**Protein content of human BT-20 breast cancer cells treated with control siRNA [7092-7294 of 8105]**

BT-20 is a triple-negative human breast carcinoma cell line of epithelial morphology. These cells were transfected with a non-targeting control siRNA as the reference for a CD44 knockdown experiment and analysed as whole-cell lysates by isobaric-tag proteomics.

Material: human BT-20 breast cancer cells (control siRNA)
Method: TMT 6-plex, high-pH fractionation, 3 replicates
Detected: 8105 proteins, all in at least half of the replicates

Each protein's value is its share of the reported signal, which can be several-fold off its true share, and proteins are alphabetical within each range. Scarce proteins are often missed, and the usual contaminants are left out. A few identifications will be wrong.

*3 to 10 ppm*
ABHD14B (Putative protein-lysine deacylase ABHD14B)
ADARB1 (Double-stranded RNA-specific editase 1)
ADGRG6 (Adhesion G-protein coupled receptor G6)
AHR (Aryl hydrocarbon receptor)
AMBRA1 (Activating molecule in BECN1-regulated autophagy protein 1)
ANKRD13C (Ankyrin repeat domain-containing protein 13C)
APLF (Aprataxin and PNK-like factor)
ASF1B (Histone chaperone ASF1B)
ASRGL1 (Isoaspartyl peptidase/L-asparaginase)
ATE1 (Arginyl-tRNA--protein transferase 1)
ATG14 (Beclin 1-associated autophagy-related key regulator)
ATG4A (Cysteine protease ATG4A)
AZI2 (5-azacytidine-induced protein 2)
BAG1 (BAG family molecular chaperone regulator 1)
BDH2 (Dehydrogenase/reductase SDR family member 6)
BFAR (Bifunctional apoptosis regulator)
BIN3 (Bridging integrator 3)
C14orf93 (Uncharacterized protein C14orf93)
C15orf40 (UPF0235 protein C15orf40)
C2CD2L (Phospholipid transfer protein C2CD2L)
CAMKK2 (Calcium/calmodulin-dependent protein kinase kinase 2)
CASP4 (Caspase-4)
CASP7 (Caspase-7)
CCDC117 (Coiled-coil domain-containing protein 117)
CCN1 (CCN family member 1)
CDR2 (Cerebellar degeneration-related protein 2)
CENPP (Centromere protein P)
CEP164 (Centrosomal protein of 164 kDa)
CEP20 (Centrosomal protein 20)
CEP63 (Centrosomal protein of 63 kDa)
CEP70 (Centrosomal protein of 70 kDa)
CETN3 (Centrin-3)
CHFR (E3 ubiquitin-protein ligase CHFR)
CHKB (Choline/ethanolamine kinase)
CHMP4C (Charged multivesicular body protein 4c)
CHMP7 (Charged multivesicular body protein 7)
CINP (Cyclin-dependent kinase 2-interacting protein)
CKLF (Chemokine-like factor)
CLU (Clusterin)
CNEP1R1 (Nuclear envelope phosphatase-regulatory subunit 1)
COBL (Protein cordon-bleu)
CREB3L4 (Cyclic AMP-responsive element-binding protein 3-like protein 4)
CRPPA (D-ribitol-5-phosphate cytidylyltransferase)
CSPP1 (Centrosome and spindle pole-associated protein 1)
DCAF12 (DDB1- and CUL4-associated factor 12)
DDHD2 (Triacylglycerol hydrolase DDHD2)
DENND1B (DENN domain-containing protein 1B)
DENND4A (C-myc promoter-binding protein)
DENND4B (DENN domain-containing protein 4B)
DESI2 (Deubiquitinase DESI2)
DGKD (Diacylglycerol kinase delta)
DNAAF2 (Protein kintoun)
DTX4 (E3 ubiquitin-protein ligase DTX4)
EHD3 (EH domain-containing protein 3)
EIF1AD (Probable RNA-binding protein EIF1AD)
ELP5 (Elongator complex protein 5)
EME1 (Structure-specific endonuclease subunit EME1)
ERBB3 (Receptor tyrosine-protein kinase erbB-3)
EXTL2 (Exostosin-like 2)
FBH1 (F-box DNA helicase 1)
FHIP2A (FHF complex subunit HOOK interacting protein 2A)
FPGT (Fucose-1-phosphate guanylyltransferase)
GALNT14 (Polypeptide N-acetylgalactosaminyltransferase 14)
GARRE1 (Granule associated Rac and RHOG effector protein 1)
GATAD1 (GATA zinc finger domain-containing protein 1)
GATD1 (Glutamine amidotransferase-like class 1 domain-containing protein 1)
GLRX2 (Glutaredoxin-2, mitochondrial)
GNPTG (N-acetylglucosamine-1-phosphotransferase subunit gamma)
GPANK1 (G patch domain and ankyrin repeat-containing protein 1)
GPR137B (Integral membrane protein GPR137B)
HAUS8 (HAUS augmin-like complex subunit 8)
HIPK3 (Homeodomain-interacting protein kinase 3)
HMGXB3 (HMG domain-containing protein 3)
IFNAR1 (Interferon alpha/beta receptor 1)
IFT140 (Intraflagellar transport protein 140 homolog)
IL1RN (Interleukin-1 receptor antagonist protein)
INO80E (INO80 complex subunit E)
IRAK4 (Interleukin-1 receptor-associated kinase 4)
IRX2 (Iroquois-class homeodomain protein IRX-2)
ITFG2 (KICSTOR complex protein ITFG2)
ITPKA (Inositol-trisphosphate 3-kinase A)
IVNS1ABP (Influenza virus NS1A-binding protein)
JADE1 (Protein Jade-1)
KAT2B (Histone acetyltransferase KAT2B)
KCNK1 (Potassium channel subfamily K member 1)
KIAA1210 (Acrosomal protein KIAA1210)
KLHDC2 (Kelch domain-containing protein 2)
KLK8 (Kallikrein-8)
KPNA5 (Importin subunit alpha-6)
L3MBTL3 (Lethal(3)malignant brain tumor-like protein 3)
LAMC3 (Laminin subunit gamma-3)
LDHD (Probable D-lactate dehydrogenase, mitochondrial)
LIN9 (Protein lin-9 homolog)
LRRC8B (Volume-regulated anion channel subunit LRRC8B)
LYSMD3 (LysM and putative peptidoglycan-binding domain-containing protein 3)
LYST (Lysosomal-trafficking regulator)
MAML1 (Mastermind-like protein 1)
MAP4K2 (Mitogen-activated protein kinase kinase kinase kinase 2)
MCFD2 (Multiple coagulation factor deficiency protein 2)
MCRIP2 (MAPK regulated corepressor interacting protein 2)
MED13L (Mediator of RNA polymerase II transcription subunit 13-like)
METTL21A (Protein N-lysine methyltransferase METTL21A)
MITD1 (MIT domain-containing protein 1)
MLLT6 (Protein AF-17)
MPZL2 (Myelin protein zero-like protein 2)
MTF1 (Metal regulatory transcription factor 1)
NBEA (Neurobeachin)
NDEL1 (Nuclear distribution protein nudE-like 1)
NFIL3 (Nuclear factor interleukin-3-regulated protein)
NHEJ1 (Non-homologous end-joining factor 1)
NID2 (Nidogen-2)
OVOL2 (Transcription factor Ovo-like 2)
PCYOX1L (Prenylcysteine oxidase 1-like)
PEX12 (Peroxisome assembly protein 12)
PHF19 (PHD finger protein 19)
PIGH (Phosphatidylinositol N-acetylglucosaminyltransferase subunit H)
PIGM (GPI alpha-1,4-mannosyltransferase I, catalytic subunit)
PIGN (GPI ethanolamine phosphate transferase 1)
PIP5K1C (Phosphatidylinositol 4-phosphate 5-kinase type-1 gamma)
PITPNM3 (Membrane-associated phosphatidylinositol transfer protein 3)
PLAUR (Urokinase plasminogen activator surface receptor)
POLR1H (DNA-directed RNA polymerase I subunit RPA12)
POTEI (POTE ankyrin domain family member I)
PRAME (Melanoma antigen preferentially expressed in tumors)
PRKCE (Protein kinase C epsilon type)
PRPS1L1 (Ribose-phosphate pyrophosphokinase 3)
PRRT3 (Proline-rich transmembrane protein 3)
PTEN (Phosphatidylinositol 3,4,5-trisphosphate 3-phosphatase and dual-specificity protein phosphatase PTEN)
PTPRG (Receptor-type tyrosine-protein phosphatase gamma)
PTS (6-pyruvoyl tetrahydrobiopterin synthase)
PUS1 (Pseudouridylate synthase 1 homolog)
PWWP2A (PWWP domain-containing protein 2A)
PYROXD1 (Pyridine nucleotide-disulfide oxidoreductase domain-containing protein 1)
R3HCC1 (R3H and coiled-coil domain-containing protein 1)
RAB11B (Ras-related protein Rab-11B)
RCCD1 (RCC1 domain-containing protein 1)
RHOB (Rho-related GTP-binding protein RhoB)
RIPK4 (Receptor-interacting serine/threonine-protein kinase 4)
RNF168 (E3 ubiquitin-protein ligase RNF168)
RNF34 (E3 ubiquitin-protein ligase RNF34)
RNPEPL1 (Aminopeptidase RNPEPL1)
RPP14 (Ribonuclease P protein subunit p14)
RPP25L (Ribonuclease P protein subunit p25-like protein)
RTN4R (Reticulon-4 receptor)
RTTN (Rotatin)
RXYLT1 (Ribitol-5-phosphate xylosyltransferase 1)
SARAF (Store-operated calcium entry-associated regulatory factor)
SCYL3 (Protein-associating with the carboxyl-terminal domain of ezrin)
SDHAF4 (Succinate dehydrogenase assembly factor 4, mitochondrial)
SEC11C (Signal peptidase complex catalytic subunit SEC11C)
SERPINB8 (Serpin B8)
SESTD1 (SEC14 domain and spectrin repeat-containing protein 1)
SFMBT1 (Scm-like with four MBT domains protein 1)
SH2B1 (SH2B adapter protein 1)
SHARPIN (Sharpin)
SHFL (Shiftless antiviral inhibitor of ribosomal frameshifting protein)
SHROOM1 (Protein Shroom1)
SIK3 (Serine/threonine-protein kinase SIK3)
SLC22A23 (Solute carrier family 22 member 23)
SLC23A2 (Solute carrier family 23 member 2)
SLC41A3 (Solute carrier family 41 member 3)
SLC46A3 (Lysosomal proton-coupled steroid conjugate and bile acid symporter SLC46A3)
SMIM19 (Small integral membrane protein 19)
SNAPC1 (snRNA-activating protein complex subunit 1)
SP6 (Transcription factor Sp6)
SPIRE1 (Protein spire homolog 1)
SRF (Serum response factor)
SSH1 (Protein phosphatase Slingshot homolog 1)
STN1 (CST complex subunit STN1)
SYNGR3 (Synaptogyrin-3)
TADA2L (Transcriptional adapter 2-alpha)
TATDN3 (Deoxyribonuclease TATDN3)
TBC1D7 (TBC1 domain family member 7)
TDG (G/T mismatch-specific thymine DNA glycosylase)
TEC (Tyrosine-protein kinase Tec)
TLE2 (Transducin-like enhancer protein 2)
TMC5 (Transmembrane channel-like protein 5)
TMEM168 (Transmembrane protein 168)
TMEM51 (Transmembrane protein 51)
TNIP2 (TNFAIP3-interacting protein 2)
TRIM37 (E3 ubiquitin-protein ligase TRIM37)
TTL (Tubulin--tyrosine ligase)
TUT1 (Speckle targeted PIP5K1A-regulated poly(A) polymerase)
TXNL4B (Thioredoxin-like protein 4B)
TYW3 (tRNA wybutosine-synthesizing protein 3 homolog)
UBOX5 (RING finger protein 37)
ULK3 (Serine/threonine-protein kinase ULK3)
USP46 (Ubiquitin carboxyl-terminal hydrolase 46)
VSIG10 (V-set and immunoglobulin domain-containing protein 10)
WASHC2A (WASH complex subunit 2A)
WDCP (WD repeat and coiled-coil-containing protein)
ZBTB14 (Zinc finger and BTB domain-containing protein 14)
ZCRB1 (Zinc finger CCHC-type and RNA-binding motif-containing protein 1)
ZDHHC23 (Palmitoyltransferase)
ZFYVE21 (Zinc finger FYVE domain-containing protein 21)
ZKSCAN8 (Zinc finger protein with KRAB and SCAN domains 8)
ZNF264 (Zinc finger protein 264)
ZNF444 (Zinc finger protein 444)
ZNF525 (Zinc finger protein 525)
ZNF532 (Zinc finger protein 532)
ZNF672 (Zinc finger protein 672)
ZNF777 (Zinc finger protein 777)
ZNF865 (Zinc finger protein 865)